# Acp36DE, Accessory gland protein Acp36DE in Drosophila melanogaster [Q9V3R1]

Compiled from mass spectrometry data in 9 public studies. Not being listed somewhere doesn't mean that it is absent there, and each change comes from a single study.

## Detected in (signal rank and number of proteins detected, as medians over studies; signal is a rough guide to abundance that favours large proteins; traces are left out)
* female reproductive tract — no. 1 of 1700 (1 study)
* male accessory gland — no. 1 of 1500 (1 study)
* whole body — no. 62 of 1800 (3 studies, 12 to 200)
* testis — no. 200 of 5700 (1 study)
* head — no. 1600 of 5300 (1 study)

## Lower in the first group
* dissected guts of adult female Drosophila melanogaster | P. entomophila infection (16 h) vs uninfected | 1.8-fold (n=5)
* indirect flight muscles of adult Drosophila melanogaster | salm knockdown vs wild type | 3-fold (n=2)

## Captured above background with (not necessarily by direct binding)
* immunoprecipitates from synaptosome preparations of adult Drosophila melanogaster heads | anti-BRP immunoprecipitation vs IgG control | 8.6-fold (n=4)